EML4 – EMAP like 4, Bos taurus

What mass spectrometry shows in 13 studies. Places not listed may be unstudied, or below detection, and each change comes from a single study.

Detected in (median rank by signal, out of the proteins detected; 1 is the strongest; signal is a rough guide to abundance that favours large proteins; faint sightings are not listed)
rumen epithelium  rank 170 of 3000 (1 study)
MDBK cells  rank 380 of 3100 (1 study)
MDBK cells (Bos taurus with Caprine alphaherpesvirus 1)  rank 400 of 3100 (1 study)
peripheral blood lymphocytes  rank 560 of 1900 (1 study)
cumulus cells  rank 940 of 2100 (1 study)
submandibular gland  rank 1200 of 3100 (1 study)
testis  rank 1500 of 4400 (1 study)
granulosa cells  rank 1600 of 4100 (1 study)
anterior pituitary  rank 1600 of 3800 (1 study)
arcuate nucleus  rank 2100 of 4300 (1 study)
kidney  rank 2800 of 5200 (1 study)

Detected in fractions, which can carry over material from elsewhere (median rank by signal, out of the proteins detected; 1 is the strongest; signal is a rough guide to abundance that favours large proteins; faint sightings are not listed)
uterine fluid, extracellular vesicles  rank 320 of 1200 (1 study)
ovarian cortex, decellularized extracellular matrix  rank 510 of 1900 (1 study)
oviduct, decellularized extracellular matrix  rank 600 of 2500 (1 study)

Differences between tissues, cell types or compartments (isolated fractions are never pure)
outer cortex region 1 vs outer cortex region 2, in insoluble fraction of lens cortex fiber cells from bovine lenses: 6.3-fold higher (n=4)
outer cortex region 1 vs outer cortex region 2, in soluble fraction of lens cortex fiber cells from bovine lenses: 8.1-fold higher (n=4)